Neuronal calcium sensor 1 (NCS1) in Sus scrofa

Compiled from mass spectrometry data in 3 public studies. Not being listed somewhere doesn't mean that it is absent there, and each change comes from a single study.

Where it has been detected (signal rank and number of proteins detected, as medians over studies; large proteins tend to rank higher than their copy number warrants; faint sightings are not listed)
caudate nucleus  no. 1200 of 5100 (1 study)
cerebral cortex  no. 1500 of 4600 (1 study)
anterior pituitary cells  no. 4300 of 6400 (1 study)
pancreatic ductal organoids  no. 5500 of 8300 (1 study)